# APOOL (MICOS complex subunit), Canis lupus [F1PTF7]

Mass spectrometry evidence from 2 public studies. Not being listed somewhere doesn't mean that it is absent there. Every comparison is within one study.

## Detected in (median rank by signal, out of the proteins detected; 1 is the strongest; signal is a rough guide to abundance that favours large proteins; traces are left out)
- endothelial colony-forming cells | #1500 of 7200 (1 study)

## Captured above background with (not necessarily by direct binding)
- claudin 14 pull-down vs GFP alone — anti-GFP pull-downs from MDCK-C7 cells expressing tagged human claudins or GFP — 2.9-fold (n=4)
- claudin 15 pull-down vs GFP alone — anti-GFP pull-downs from MDCK-C7 cells expressing tagged human claudins or GFP — 3.4-fold (n=4)
- claudin 18.1 pull-down vs GFP alone — anti-GFP pull-downs from MDCK-C7 cells expressing tagged human claudins or GFP — 4.1-fold (n=4)
- claudin 18.2 pull-down vs GFP alone — anti-GFP pull-downs from MDCK-C7 cells expressing tagged human claudins or GFP — 3.5-fold (n=4)
- claudin 9 pull-down vs GFP alone — anti-GFP pull-downs from MDCK-C7 cells expressing tagged human claudins or GFP — 2.8-fold (n=4)